# Plasmodium falciparum FEN1, Flap endonuclease 1

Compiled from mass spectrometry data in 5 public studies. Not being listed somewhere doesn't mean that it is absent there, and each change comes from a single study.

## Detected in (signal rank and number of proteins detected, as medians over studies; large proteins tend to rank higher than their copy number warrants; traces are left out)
- stage V gametocytes: no. 300 of 2300 (1 study)
- ookinetes: no. 400 of 1400 (1 study)
- asexual blood stage (Plasmodium falciparum with Homo sapiens): no. 1100 of 5900 (1 study)
- gametocytes: no. 1000 of 4300 (1 study)
- cultured cells: no. 1600 of 3800 (2 studies, 1200 to 1900)

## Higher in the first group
- GD1 knockout vs wild type, day 5 [Plasmodium falciparum gametocytes in cultured human red blood cells]: 1.5-fold (n=5)

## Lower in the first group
- GID1 knockout vs wild type [Plasmodium falciparum parasites in cultured human red blood cells, whole cell lysate]: 2-fold (n=5)
- GID2 knockout vs wild type [Plasmodium falciparum parasites in cultured human red blood cells, whole cell lysate]: 1.9-fold (n=5)
- DPL deletion vs wild type, day 6 [Plasmodium falciparum IGP2 gametocytes in cultured human red blood cells]: 1.5-fold (n=4)
- DPL deletion vs wild type, day 9 [Plasmodium falciparum IGP2 gametocytes in cultured human red blood cells]: 2.4-fold (n=4)
- DPL deletion vs wild type, day 12 [Plasmodium falciparum IGP2 gametocytes in cultured human red blood cells]: 5-fold (n=4)